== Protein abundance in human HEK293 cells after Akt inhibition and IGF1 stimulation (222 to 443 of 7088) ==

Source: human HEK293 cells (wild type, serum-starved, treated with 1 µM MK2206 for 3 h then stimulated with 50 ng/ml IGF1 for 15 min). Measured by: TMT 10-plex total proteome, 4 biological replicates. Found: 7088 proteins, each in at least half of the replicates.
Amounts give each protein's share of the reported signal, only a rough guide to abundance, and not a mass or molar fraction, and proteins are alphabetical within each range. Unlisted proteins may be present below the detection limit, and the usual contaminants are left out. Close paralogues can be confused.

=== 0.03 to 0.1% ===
{"gene": "AARS1", "description": "Alanine--tRNA ligase, cytoplasmic"}
{"gene": "ABCE1", "description": "ATP-binding cassette sub-family E member 1"}
{"gene": "ACAT1", "description": "Acetyl-CoA acetyltransferase, mitochondrial"}
{"gene": "ACIN1", "description": "Apoptotic chromatin condensation inducer in the nucleus"}
{"gene": "AFDN", "description": "Afadin"}
{"gene": "AKAP12", "description": "A-kinase anchor protein 12"}
{"gene": "ANP32A", "description": "Acidic leucine-rich nuclear phosphoprotein 32 family member A"}
{"gene": "AP2B1", "description": "AP-2 complex subunit beta"}
{"gene": "ARCN1", "description": "Coatomer subunit delta"}
{"gene": "ATIC", "description": "Bifunctional purine biosynthesis protein ATIC"}
{"gene": "ATP1A1", "description": "Sodium/potassium-transporting ATPase subunit alpha-1"}
{"gene": "ATP5F1B", "description": "ATP synthase F(1) complex subunit beta, mitochondrial"}
{"gene": "ATXN2L", "description": "Ataxin-2-like protein"}
{"gene": "BCLAF1", "description": "Bcl-2-associated transcription factor 1"}
{"gene": "CA2", "description": "Carbonic anhydrase 2"}
{"gene": "CALR", "description": "Calreticulin"}
{"gene": "CCAR2", "description": "Cell cycle and apoptosis regulator protein 2"}
{"gene": "CDC37", "description": "Hsp90 co-chaperone Cdc37"}
{"gene": "CDC5L", "description": "Cell division cycle 5-like protein"}
{"gene": "CKAP4", "description": "Cytoskeleton-associated protein 4"}
{"gene": "CNOT1", "description": "CCR4-NOT transcription complex subunit 1"}
{"gene": "COPB2", "description": "Coatomer subunit beta'"}
{"gene": "CORO1C", "description": "Coronin-1C"}
{"gene": "CSDE1", "description": "Cold shock domain-containing protein E1"}
{"gene": "CTPS1", "description": "CTP synthase 1"}
{"gene": "CUL1", "description": "Cullin-1"}
{"gene": "CUL2", "description": "Cullin-2"}
{"gene": "CUL4B", "description": "Cullin-4B"}
{"gene": "DARS1", "description": "Aspartate--tRNA ligase, cytoplasmic"}
{"gene": "DCTN1", "description": "Dynactin subunit 1"}
{"gene": "DDX18", "description": "ATP-dependent RNA helicase DDX18"}
{"gene": "DDX23", "description": "Probable ATP-dependent RNA helicase DDX23"}
{"gene": "DDX39B", "description": "Spliceosome RNA helicase DDX39B"}
{"gene": "DEK", "description": "Protein DEK"}
{"gene": "DHX30", "description": "ATP-dependent RNA helicase DHX30"}
{"gene": "DIAPH1", "description": "Protein diaphanous homolog 1"}
{"gene": "DNAJC7", "description": "DnaJ homolog subfamily C member 7"}
{"gene": "DPYSL5", "description": "Dihydropyrimidinase-related protein 5"}
{"gene": "EIF2S1", "description": "Eukaryotic translation initiation factor 2 subunit 1"}
{"gene": "EIF2S3/EIF2S3B", "description": "Eukaryotic translation initiation factor 2 subunit 3"}
{"gene": "EIF3B", "description": "Eukaryotic translation initiation factor 3 subunit B"}
{"gene": "EIF4A3", "description": "Eukaryotic initiation factor 4A-III"}
{"gene": "EIF4B", "description": "Eukaryotic translation initiation factor 4B"}
{"gene": "EIF4G2", "description": "Eukaryotic translation initiation factor 4 gamma 2"}
{"gene": "EIF5B", "description": "Eukaryotic translation initiation factor 5B"}
{"gene": "EXOSC10", "description": "Exosome complex component 10"}
{"gene": "FABP5", "description": "Fatty acid-binding protein 5"}
{"gene": "FANCI", "description": "Fanconi anemia group I protein"}
{"gene": "FARSB", "description": "Phenylalanine--tRNA ligase beta subunit"}
{"gene": "FHL1", "description": "Four and a half LIM domains protein 1"}
{"gene": "FKBP4", "description": "Peptidyl-prolyl cis-trans isomerase FKBP4"}
{"gene": "FSCN1", "description": "Fascin"}
{"gene": "GANAB", "description": "Neutral alpha-glucosidase AB"}
{"gene": "GDI2", "description": "Rab GDP dissociation inhibitor beta"}
{"gene": "GLOD4", "description": "Glyoxalase domain-containing protein 4"}
{"gene": "GMPS", "description": "GMP synthase [glutamine-hydrolyzing]"}
{"gene": "GNL3", "description": "Guanine nucleotide-binding protein-like 3"}
{"gene": "GOLGB1", "description": "Golgin subfamily B member 1"}
{"gene": "GOT2", "description": "Aspartate aminotransferase, mitochondrial"}
{"gene": "GSPT1", "description": "Eukaryotic peptide chain release factor GTP-binding subunit ERF3A"}
{"gene": "GTF3C1", "description": "General transcription factor 3C polypeptide 1"}
{"gene": "GTPBP4", "description": "GTP-binding protein 4"}
{"gene": "H1-2", "description": "Histone H1.2"}
{"gene": "HARS1", "description": "Histidine--tRNA ligase, cytoplasmic"}
{"gene": "HCFC1", "description": "Host cell factor 1"}
{"gene": "HEATR1", "description": "HEAT repeat-containing protein 1"}
{"gene": "HMGB1/HMGB1P1", "description": "High mobility group protein B1"}
{"gene": "HNRNPA0", "description": "Heterogeneous nuclear ribonucleoprotein A0"}
{"gene": "HNRNPF", "description": "Heterogeneous nuclear ribonucleoprotein F"}
{"gene": "HNRNPH1", "description": "Heterogeneous nuclear ribonucleoprotein H"}
{"gene": "HNRNPL", "description": "Heterogeneous nuclear ribonucleoprotein L"}
{"gene": "HNRNPR", "description": "Heterogeneous nuclear ribonucleoprotein R"}
{"gene": "HNRNPUL1", "description": "Heterogeneous nuclear ribonucleoprotein U-like protein 1"}
{"gene": "HNRNPUL2", "description": "Heterogeneous nuclear ribonucleoprotein U-like protein 2"}
{"gene": "HSPA4L", "description": "Heat shock 70 kDa protein 4L"}
{"gene": "HSPH1", "description": "Heat shock protein 105 kDa"}
{"gene": "HYOU1", "description": "Hypoxia up-regulated protein 1"}
{"gene": "IARS2", "description": "Isoleucine--tRNA ligase, mitochondrial"}
{"gene": "IMPDH2", "description": "Inosine-5'-monophosphate dehydrogenase 2"}
{"gene": "KARS1", "description": "Lysine--tRNA ligase"}
{"gene": "KLC1", "description": "Kinesin light chain 1"}
{"gene": "LARP1", "description": "La-related protein 1"}
{"gene": "LDHA", "description": "L-lactate dehydrogenase A chain"}
{"gene": "LDHB", "description": "L-lactate dehydrogenase B chain"}
{"gene": "LONP1", "description": "Lon protease homolog, mitochondrial"}
{"gene": "LTA4H", "description": "Leukotriene A-4 hydrolase"}
{"gene": "MAP1B", "description": "Microtubule-associated protein 1B"}
{"gene": "MARS1", "description": "Methionine--tRNA ligase, cytoplasmic"}
{"gene": "MCM2", "description": "DNA replication licensing factor MCM2"}
{"gene": "MCM5", "description": "DNA replication licensing factor MCM5"}
{"gene": "MCM7", "description": "DNA replication licensing factor MCM7"}
{"gene": "MDH1", "description": "Malate dehydrogenase, cytoplasmic"}
{"gene": "MIA3", "description": "Transport and Golgi organization protein 1 homolog"}
{"gene": "MSH2", "description": "DNA mismatch repair protein Msh2"}
{"gene": "MTA2", "description": "Metastasis-associated protein MTA2"}
{"gene": "MTHFD1L", "description": "Monofunctional C1-tetrahydrofolate synthase, mitochondrial"}
{"gene": "MTREX", "description": "Exosome RNA helicase MTR4"}
{"gene": "MYO6", "description": "Unconventional myosin-VI"}
{"gene": "NAT10", "description": "RNA cytidine acetyltransferase"}
{"gene": "NCAPD2", "description": "Condensin complex subunit 1"}
{"gene": "NIPBL", "description": "Nipped-B-like protein"}
{"gene": "NNT", "description": "NAD(P) transhydrogenase, mitochondrial"}
{"gene": "NOP2", "description": "28S rRNA (cytosine(4447)-C(5))-methyltransferase"}
{"gene": "NOP56", "description": "Nucleolar protein 56"}
{"gene": "NSF", "description": "Vesicle-fusing ATPase"}
{"gene": "NSUN2", "description": "RNA cytosine C(5)-methyltransferase NSUN2"}
{"gene": "NUDC", "description": "Nuclear migration protein nudC"}
{"gene": "NUP153", "description": "Nuclear pore complex protein Nup153"}
{"gene": "NUP205", "description": "Nuclear pore complex protein Nup205"}
{"gene": "NUP93", "description": "Nuclear pore complex protein Nup93"}
{"gene": "NUP98", "description": "Nuclear pore complex protein Nup98-Nup96"}
{"gene": "P4HB", "description": "Protein disulfide-isomerase"}
{"gene": "PAICS", "description": "Bifunctional phosphoribosylaminoimidazole carboxylase/phosphoribosylaminoimidazole succinocarboxamide synthetase"}
{"gene": "PBRM1", "description": "Protein polybromo-1"}
{"gene": "PCNA", "description": "Proliferating cell nuclear antigen"}
{"gene": "PCNT", "description": "Pericentrin"}
{"gene": "PDHA1", "description": "Pyruvate dehydrogenase E1 component subunit alpha, somatic form, mitochondrial"}
{"gene": "PFAS", "description": "Phosphoribosylformylglycinamidine synthase"}
{"gene": "PFN1", "description": "Profilin-1"}
{"gene": "PGD", "description": "6-phosphogluconate dehydrogenase, decarboxylating"}
{"gene": "PHB2", "description": "Prohibitin-2"}
{"gene": "PNN", "description": "Pinin"}
{"gene": "POLD1", "description": "DNA polymerase delta catalytic subunit"}
{"gene": "POLR2A", "description": "DNA-directed RNA polymerase II subunit RPB1"}
{"gene": "POLR2B", "description": "DNA-directed RNA polymerase II subunit RPB2"}
{"gene": "PPA1", "description": "Inorganic pyrophosphatase"}
{"gene": "PPIB", "description": "Peptidyl-prolyl cis-trans isomerase B"}
{"gene": "PPP2R1A", "description": "Serine/threonine-protein phosphatase 2A 65 kDa regulatory subunit A alpha isoform"}
{"gene": "PPP5C", "description": "Serine/threonine-protein phosphatase 5"}
{"gene": "PRKCSH", "description": "Glucosidase 2 subunit beta"}
{"gene": "PRRC2A", "description": "Protein PRRC2A"}
{"gene": "PSAT1", "description": "Phosphoserine aminotransferase"}
{"gene": "PSIP1", "description": "PC4 and SFRS1-interacting protein"}
{"gene": "PSMA6", "description": "Proteasome subunit alpha type-6"}
{"gene": "PSMC1", "description": "26S proteasome regulatory subunit 4"}
{"gene": "PSMC2", "description": "26S proteasome regulatory subunit 7"}
{"gene": "PSMD1", "description": "26S proteasome non-ATPase regulatory subunit 1"}
{"gene": "PSMD2", "description": "26S proteasome non-ATPase regulatory subunit 2"}
{"gene": "PSMD3", "description": "26S proteasome non-ATPase regulatory subunit 3"}
{"gene": "PTBP1", "description": "Polypyrimidine tract-binding protein 1"}
{"gene": "RAB1A", "description": "Ras-related protein Rab-1A"}
{"gene": "RALY", "description": "RNA-binding protein Raly"}
{"gene": "RANGAP1", "description": "Ran GTPase-activating protein 1"}
{"gene": "RARS1", "description": "Arginine--tRNA ligase, cytoplasmic"}
{"gene": "RBM14", "description": "RNA-binding protein 14"}
{"gene": "RBM28", "description": "RNA-binding protein 28"}
{"gene": "RDX", "description": "Radixin"}
{"gene": "RECQL", "description": "ATP-dependent DNA helicase Q1"}
{"gene": "RIF1", "description": "Telomere-associated protein RIF1"}
{"gene": "ROCK2", "description": "Rho-associated protein kinase 2"}
{"gene": "RPA1", "description": "Replication protein A 70 kDa DNA-binding subunit"}
{"gene": "RPL10A", "description": "Large ribosomal subunit protein uL1"}
{"gene": "RPL11", "description": "Large ribosomal subunit protein uL5"}
{"gene": "RPL12", "description": "Large ribosomal subunit protein uL11"}
{"gene": "RPL13", "description": "Large ribosomal subunit protein eL13"}
{"gene": "RPL13A", "description": "Large ribosomal subunit protein uL13"}
{"gene": "RPL23A", "description": "Large ribosomal subunit protein uL23"}
{"gene": "RPL24", "description": "Large ribosomal subunit protein eL24"}
{"gene": "RPL34", "description": "Large ribosomal subunit protein eL34"}
{"gene": "RPL6", "description": "Large ribosomal subunit protein eL6"}
{"gene": "RPL7A", "description": "Large ribosomal subunit protein eL8"}
{"gene": "RPL8", "description": "Large ribosomal subunit protein uL2"}
{"gene": "RPLP0/RPLP0P6", "description": "Large ribosomal subunit protein uL10"}
{"gene": "RPN1", "description": "Dolichyl-diphosphooligosaccharide--protein glycosyltransferase subunit 1"}
{"gene": "RPS10", "description": "Small ribosomal subunit protein eS10"}
{"gene": "RPS15A", "description": "Small ribosomal subunit protein uS8"}
{"gene": "RPS16", "description": "Small ribosomal subunit protein uS9"}
{"gene": "RPS19", "description": "Small ribosomal subunit protein eS19"}
{"gene": "RPS2", "description": "Small ribosomal subunit protein uS5"}
{"gene": "RPS6", "description": "Small ribosomal subunit protein eS6"}
{"gene": "RPS8", "description": "Small ribosomal subunit protein eS8"}
{"gene": "RPS9", "description": "Small ribosomal subunit protein uS4"}
{"gene": "RRM1", "description": "Ribonucleoside-diphosphate reductase large subunit"}
{"gene": "RRP1B", "description": "Ribosomal RNA processing protein 1 homolog B"}
{"gene": "SACS", "description": "Sacsin"}
{"gene": "SAE1", "description": "SUMO-activating enzyme subunit 1"}
{"gene": "SAFB", "description": "Scaffold attachment factor B1"}
{"gene": "SART3", "description": "Spliceosome associated factor 3, U4/U6 recycling protein"}
{"gene": "SET/SETSIP", "description": "Protein SET"}
{"gene": "SF3A1", "description": "Splicing factor 3A subunit 1"}
{"gene": "SF3B2", "description": "Splicing factor 3B subunit 2"}
{"gene": "SF3B3", "description": "Splicing factor 3B subunit 3"}
{"gene": "SLK", "description": "STE20-like serine/threonine-protein kinase"}
{"gene": "SMARCA4", "description": "SWI/SNF-related matrix-associated actin-dependent regulator of chromatin subfamily A member 4"}
{"gene": "SMARCC1", "description": "SWI/SNF complex subunit SMARCC1"}
{"gene": "SMCHD1", "description": "Structural maintenance of chromosomes flexible hinge domain-containing protein 1"}
{"gene": "SNRNP70", "description": "U1 small nuclear ribonucleoprotein 70 kDa"}
{"gene": "SOD1", "description": "Superoxide dismutase [Cu-Zn]"}
{"gene": "SON", "description": "Protein SON"}
{"gene": "SPEN", "description": "Msx2-interacting protein"}
{"gene": "SRP72", "description": "Signal recognition particle subunit SRP72"}
{"gene": "SRRM2", "description": "Serine/arginine repetitive matrix protein 2"}
{"gene": "SSRP1", "description": "FACT complex subunit SSRP1"}
{"gene": "ST13/ST13P5", "description": "Hsc70-interacting protein"}
{"gene": "SUCLG2", "description": "Succinate--CoA ligase [GDP-forming] subunit beta, mitochondrial"}
{"gene": "TAGLN2", "description": "Transgelin-2"}
{"gene": "TCERG1", "description": "Transcription elongation regulator 1"}
{"gene": "TFAM", "description": "Transcription factor A, mitochondrial"}
{"gene": "TFRC", "description": "Transferrin receptor protein 1"}
{"gene": "THOC2", "description": "THO complex subunit 2"}
{"gene": "TKT", "description": "Transketolase"}
{"gene": "TMPO", "description": "Lamina-associated polypeptide 2, isoform alpha"}
{"gene": "TNPO1", "description": "Transportin-1"}
{"gene": "TOMM70", "description": "Mitochondrial import receptor subunit TOM70"}
{"gene": "TPM3", "description": "Tropomyosin alpha-3 chain"}
{"gene": "TPP2", "description": "Tripeptidyl-peptidase 2"}
{"gene": "TRAP1", "description": "Heat shock protein 75 kDa, mitochondrial"}
{"gene": "TUFM", "description": "Elongation factor Tu, mitochondrial"}
{"gene": "TXN", "description": "Thioredoxin"}
{"gene": "UBA2", "description": "SUMO-activating enzyme subunit 2"}
{"gene": "UBA6", "description": "Ubiquitin-like modifier-activating enzyme 6"}
{"gene": "UBR4", "description": "E3 ubiquitin-protein ligase UBR4"}
{"gene": "UBR5", "description": "E3 ubiquitin-protein ligase UBR5"}
{"gene": "UCHL1", "description": "Ubiquitin carboxyl-terminal hydrolase isozyme L1"}
{"gene": "UNC45A", "description": "Protein unc-45 homolog A"}
{"gene": "UPF1", "description": "Regulator of nonsense transcripts 1"}
{"gene": "USP7", "description": "Ubiquitin carboxyl-terminal hydrolase 7"}
{"gene": "UTRN", "description": "Utrophin"}
{"gene": "VARS1", "description": "Valine--tRNA ligase"}
{"gene": "VDAC1", "description": "Non-selective voltage-gated ion channel VDAC1"}
{"gene": "WDHD1", "description": "WD repeat and HMG-box DNA-binding protein 1"}
{"gene": "XPO5", "description": "Exportin-5"}